Exosome complex component RRP40 (EXOSC3) in Homo sapiens (entries 1 to 205 of 615)

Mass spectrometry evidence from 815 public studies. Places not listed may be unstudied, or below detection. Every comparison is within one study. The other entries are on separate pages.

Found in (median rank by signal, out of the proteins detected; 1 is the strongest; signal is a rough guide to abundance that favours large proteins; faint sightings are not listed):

* RCC4 cells [#460 of 6300 (1 study)]
* intestine [#330 of 2600 (1 study)]
* CD8+ CAR-T cells [#770 of 6400 (1 study)]
* neural stem cells [#920 of 8400 (2 studies, 690 to 1200)]
* KGN cells [#680 of 3500 (1 study)]
* HEK293 Flp-In cells [#1100 of 8400 (1 study)]
* HMC3 cells [#1100 of 8100 (2 studies, 780 to 1400)]
* Flp-In 293 cells [#1200 of 7700 (1 study)]
* differentiated neural progenitor cells [#1100 of 5900 (1 study)]
* SK-MEL-239 cells [#960 of 4700 (1 study)]
* NT2 cells [#1100 of 6100 (2 studies, 570 to 1700)]
* PSN1 cells [#1400 of 8900 (1 study)]
* KYSE-270 cells [#1400 of 8300 (1 study)]
* MD55A3 cells [#1300 of 7700 (1 study)]
* WPMY-1 cells [#860 of 3100 (1 study)]
* A673 cells [#1200 of 5900 (2 studies, 130 to 2300)]
* embryonic stem cells [#1400 of 7200 (5 studies, 1000 to 3100)]
* LP-1 cells [#1500 of 8100 (1 study)]
* OPM-2 cells [#1500 of 8100 (1 study)]
* NCI-H292 cells [#1300 of 6000 (1 study)]
* AC16 cells [#1400 of 6500 (2 studies, 1200 to 1600)]
* trophectoderm-like cells [#1600 of 8600 (1 study)]
* RKO cells [#1300 of 5600 (6 studies, 550 to 2900)]
* Merkel cell carcinoma xenograft tumor (Homo sapiens with Mus musculus) [#1800 of 11000 (1 study)]
* TIG-3 cells [#1500 of 6700 (1 study)]
* HSC-6 cells [#1000 of 3200 (1 study)]
* B-ALL cells [#780 of 1800 (1 study)]
* SK-N-BE(2)-C cells [#1300 of 4700 (1 study)]
* LS180 cells [#1900 of 11000 (1 study)]
* H1299 cells [#1600 of 7300 (3 studies, 1300 to 4800)]
* OV231 cells [#1600 of 7200 (1 study)]
* HepAD38 cells [#1300 of 4400 (1 study)]
* skin tumor [#1600 of 6500 (1 study)]
* A2780 cells [#1700 of 7300 (3 studies, 1300 to 2300)]
* lymphoma cell lines [#1900 of 9100 (1 study)]
* spleen [#1100 of 3200 (1 study)]
* SNU-C5 cells (Homo sapiens with Escherichia coli) [#1900 of 9100 (1 study)]
* blastocyst [#1500 of 5800 (1 study)]
* SU.86.86 cells [#1800 of 7900 (1 study)]
* neural progenitor cells [#1800 of 7300 (3 studies, 910 to 2500)]
* oral squamous cell carcinoma [#1400 of 4600 (1 study)]
* 1411H cells [#970 of 2100 (1 study)]
* 1321N1 cells [#2200 of 11000 (1 study)]
* T24 cells [#1400 of 4400 (4 studies, 230 to 2700)]
* MEL202 R625G-DEG cells [#1900 of 7900 (1 study)]
* SNU-C5 cells [#1900 of 8000 (1 study)]
* melanoma tumor [#1100 of 2700 (1 study)]
* WM-266-4 cells [#1100 of 2500 (1 study)]
* SCC-25 cells [#1300 of 3300 (1 study)]
* SW620 cells [#1800 of 6500 (5 studies, 1200 to 3700)]
* imBMEP-A cells [#1300 of 3500 (1 study)]
* HEK293 cells [#1800 of 6500 (40 studies, middle half 1300 to 2400)]
* KM12 cells [#1800 of 6700 (1 study)]
* prostate tumor orthograft (Homo sapiens with Mus musculus) [#1200 of 3000 (1 study)]
* AML blasts [#1700 of 5800 (2 studies, 1300 to 2200)]
* HepG2 cells [#1900 of 6700 (17 studies, middle half 1300 to 2300)]
* tonsil [#1600 of 5000 (1 study)]
* NCI-H660 cells [#2200 of 9500 (1 study)]
* MelJuSo cells [#1600 of 5000 (2 studies)]
* iPSC-derived macrophages [#2200 of 9100 (1 study)]
* D283 Med cells [#2200 of 9600 (1 study)]
* 1BR3-hTERT cells [#2000 of 7400 (1 study)]
* K562 cells [#1800 of 6100 (21 studies, middle half 1300 to 2200)]
* fibroblasts (Homo sapiens with Human betaherpesvirus 5) [#1900 of 6900 (1 study)]
* hCMEC/D3 cells [#1700 of 5500 (2 studies, 1300 to 2200)]
* SW1463 cells [#2200 of 8600 (1 study)]
* OECM-1 cells [#1900 of 6700 (1 study)]
* LS174T cells [#1600 of 4700 (2 studies, 1300 to 1900)]
* OV81.2 cells [#2000 of 7200 (1 study)]
* hematopoietic stem cells [#1400 of 3500 (1 study)]
* Patu-T cells [#1200 of 2800 (1 study)]
* HEK293T cells [#1700 of 5500 (41 studies, middle half 1300 to 2200)]
* HT-29 cells [#2200 of 8300 (4 studies, 1800 to 3800)]
* melanoma [#2000 of 7300 (3 studies, 1800 to 4500)]
* MCF10A cells [#2000 of 6800 (6 studies, 1700 to 2800)]
* T-ALL cells [#2100 of 7500 (1 study)]
* peripheral blood AML blasts [#1800 of 5500 (1 study)]
* HAP1 cells [#2000 of 7000 (12 studies, middle half 1400 to 2500)]
* MKL-1 cells (Homo sapiens with Merkel cell polyomavirus) [#1500 of 3900 (1 study)]
* mobilized peripheral blood CD34+ cells [#2200 of 8300 (1 study)]
* JeKo-1 cells [#1800 of 5500 (1 study)]
* MDA-MB-231-LM2 cells [#1800 of 5600 (1 study)]
* colon cancer cells [#1900 of 6100 (1 study)]
* memory T cells [#1800 of 5500 (1 study)]
* ChiPS4 cells [#1500 of 3900 (1 study)]
* A375 cells [#1900 of 6000 (13 studies, middle half 1700 to 2100)]
* neuroblastoma cells [#970 of 1600 (1 study)]
* HUVEC-CS cells [#1900 of 5900 (1 study)]
* SH-SY5Y cells [#2100 of 7100 (13 studies, middle half 1800 to 2800)]
* acute myeloid leukemia cells [#1600 of 4300 (1 study)]
* naive T cells [#1800 of 5400 (1 study)]
* LNCaP cells [#2000 of 6300 (5 studies, 1700 to 2300)]
* SK-MEL-147 cells [#2200 of 8000 (1 study)]
* WaGa cells (Homo sapiens with Merkel cell polyomavirus) [#1600 of 4200 (1 study)]
* MIA PaCa-2 cells [#2000 of 6100 (9 studies, middle half 1600 to 2800)]
* BLM cells [#2200 of 7700 (1 study)]
* colon organoids [#2200 of 7500 (1 study)]
* SCC13 cells [#1700 of 4400 (1 study)]
* QBI-293 cells [#2100 of 7000 (1 study)]
* A549 cells (Homo sapiens with Influenza B virus) [#1900 of 5300 (1 study)]
* MEG-01 cells [#2200 of 7300 (2 studies, 1200 to 3200)]
* induced pluripotent stem cells [#2300 of 7700 (16 studies, middle half 1700 to 2800)]
* lung microvascular endothelial cells [#1800 of 4600 (1 study)]
* BEAS-2B cells [#1300 of 2500 (1 study)]
* gastric cancer cell lines [#2300 of 7500 (1 study)]
* DAOY cells [#2000 of 5900 (2 studies)]
* JJN-3 cells [#2400 of 8400 (1 study)]
* EBC-1 cells [#2200 of 7100 (1 study)]
* HEL cells [#1900 of 5500 (1 study)]
* Huh7 cells [#2200 of 7300 (10 studies, middle half 1800 to 2600)]
* SW1990 cells [#2200 of 7000 (1 study)]
* OCI-Ly1 cells [#2300 of 7900 (1 study)]
* HCT116 cells [#1900 of 5100 (30 studies, middle half 1500 to 2300)]
* HEK293A cells [#1800 of 4400 (1 study)]
* cultured breast cell line [#2200 of 6900 (1 study)]
* PeTa cells [#1600 of 3700 (1 study)]
* embryoid bodies [#1800 of 4700 (1 study)]
* HL-60 cells [#2000 of 5400 (5 studies, 1100 to 2500)]
* Jurkat cells [#2200 of 6500 (15 studies, middle half 1700 to 2500)]
* prostate cancer cells [#2500 of 8400 (2 studies, 2400 to 2500)]
* OVCAR-3 cells [#2500 of 8700 (2 studies)]
* U2OS cells [#2000 of 5400 (17 studies, middle half 1600 to 2700)]
* H4 neuroglioma cells [#1600 of 3500 (1 study)]
* T47D cells [#1900 of 4800 (7 studies, 1600 to 3000)]
* SUP-T1 cells [#1400 of 2700 (2 studies, 1200 to 1600)]
* H460 cells [#1900 of 4800 (2 studies, 1700 to 2000)]
* NCI-H929 cells [#2500 of 8500 (1 study)]
* CD4+ T cells [#2400 of 7700 (3 studies, 1800 to 2900)]
* T-REx-293 cells [#2300 of 7100 (2 studies, 2200 to 2400)]
* leukemic stem/progenitor cells [#2400 of 7800 (1 study)]
* Ewing sarcoma xenograft tumors (Homo sapiens with Mus musculus) [#2100 of 5600 (1 study)]
* glioblastoma primary cells [#1600 of 3200 (1 study)]
* Huh-7 Lunet cells [#1400 of 2700 (1 study)]
* Huh1 cells [#2100 of 5900 (2 studies, 2000 to 2200)]
* SK-N-BE(2) cells (Homo sapiens with Human alphaherpesvirus 3) [#2100 of 5600 (1 study)]
* Ramos cells [#2100 of 5500 (4 studies, 1200 to 3400)]
* HT-1080 cells [#2000 of 5000 (5 studies, 1700 to 2400)]
* SaOS-2 cells [#2100 of 5400 (2 studies, 2000 to 2100)]
* SK-MEL-28 cells [#2900 of 11000 (1 study)]
* iPS cells [#1700 of 3800 (4 studies, 1400 to 2100)]
* RPMI-8226 cells [#2200 of 6200 (2 studies, 2000 to 2500)]
* CCRF-CEM cells [#1700 of 3600 (1 study)]
* cultured cancer cells [#2600 of 8300 (1 study)]
* cancer cell lines [#2400 of 6900 (2 studies, 2300 to 2400)]
* A375R cells [#2100 of 5600 (1 study)]
* teratoma [#1700 of 3400 (1 study)]
* iPSC-derived cardiomyocytes [#2300 of 6200 (5 studies, 1100 to 4300)]
* fibroblasts [#2500 of 7300 (3 studies, 2100 to 3200)]
* jejunal enteroids [#2400 of 6700 (1 study)]
* BT-474 cells [#2200 of 5800 (4 studies, 1900 to 2800)]
* A549-hACE2 cells (Homo sapiens with Severe acute respiratory syndrome coronavirus 2) [#2400 of 6700 (1 study)]
* CuFi-5 cells [#1800 of 3700 (1 study)]
* SU-DIPGXIII cells [#1500 of 2600 (1 study)]
* SUM159PT cells [#2200 of 5600 (5 studies, 1400 to 3100)]
* AML cells [#2200 of 5800 (4 studies, 1900 to 2900)]
* C3A cells [#1700 of 3400 (1 study)]
* Huh7 xenograft tumor (Homo sapiens with Mus musculus) [#1900 of 4400 (1 study)]
* CD34+ hematopoietic stem/progenitor cells [#2400 of 7000 (1 study)]
* diffuse intrinsic pontine glioma cells [#1800 of 3800 (1 study)]
* OVCAR-8 cells [#2300 of 6300 (2 studies, 2000 to 2600)]
* ERα-CALUX cells [#2000 of 4700 (1 study)]
* A549-hACE2 cells [#2400 of 6700 (1 study)]
* ABC-1 cells [#1700 of 3300 (1 study)]
* peripheral blood leukemia cells [#2200 of 5600 (3 studies, 1700 to 2400)]
* SK-MEL-2 cells [#2400 of 6600 (1 study)]
* monocytes [#1800 of 3900 (1 study)]
* pancreas [#1300 of 2000 (1 study)]
* 293T cells [#2200 of 5400 (2 studies, 1500 to 2800)]
* DLD-1 cells [#1900 of 4200 (8 studies, middle half 1700 to 2500)]
* CD8+ T cells [#1600 of 2900 (1 study)]
* ventricular zone [#1500 of 2600 (1 study)]
* OCI-AML2 cells [#2200 of 5200 (2 studies, 1600 to 2700)]
* SK-BR-3 cells [#2200 of 5600 (3 studies, 1400 to 2300)]
* bone marrow stromal stem cells [#1800 of 3700 (1 study)]
* HD-MB03 cells [#2000 of 4300 (2 studies, 1800 to 2100)]
* naive pluripotent stem cells [#2000 of 4300 (1 study)]
* MUTZ-3 cells [#1900 of 4200 (1 study)]
* kidney endothelial cells [#2800 of 8500 (1 study)]
* brain endothelial cells [#2800 of 8500 (1 study)]
* N/TERT-1 keratinocytes [#2500 of 6900 (1 study)]
* Hep3B2.1-7 cells [#2500 of 6600 (1 study)]
* aortic endothelial cells [#2800 of 8600 (1 study)]
* iPSC-derived neurons [#2500 of 6600 (5 studies, 1300 to 5000)]
* MDA-MB-231 cells [#2100 of 4700 (29 studies, middle half 1800 to 2700)]
* giant cell tumor of bone cells [#2600 of 7000 (1 study)]
* PC-3 and PC-3M cells [#1600 of 2600 (1 study)]
* gingival fibroblasts (Homo sapiens with Human alphaherpesvirus 1) [#2200 of 5200 (1 study)]
* lung endothelial cells [#2800 of 8500 (1 study)]
* A1847 cells [#2000 of 4400 (1 study)]
* RD cells [#2700 of 7700 (2 studies, 2000 to 3400)]
* HaCaT cells [#2300 of 5800 (5 studies, 1300 to 2800)]
* MOLM-13 cells [#2400 of 5800 (3 studies, 1100 to 3200)]
* skin fibroblasts [#2300 of 5700 (3 studies, 410 to 3400)]
* A431 cells [#2400 of 6200 (4 studies, 1700 to 3500)]
* MCF-7 cells [#2500 of 6400 (20 studies, middle half 2100 to 2900)]
* BE(2)-C cells [#2300 of 5400 (2 studies, 1800 to 2800)]
* EA.hy926 cells [#2800 of 7900 (2 studies, 1600 to 4000)]
* cerebral organoids [#2400 of 6100 (4 studies, 2400 to 2800)]
* AsPC-1 cells [#2300 of 5300 (2 studies, 1900 to 2600)]
* U-87 MG cells [#2800 of 7900 (2 studies, 2100 to 3400)]
* A549 cells (Homo sapiens with Influenza A virus) [#2600 of 7100 (4 studies, 1500 to 3900)]
* mammary epithelial and breast cancer cell lines [#2100 of 4300 (1 study)]
* HPB-ALL cells [#1800 of 3200 (1 study)]
* osteosarcoma cells [#2700 of 7100 (1 study)]
* U251 cells [#2600 of 6600 (2 studies, 2400 to 2800)]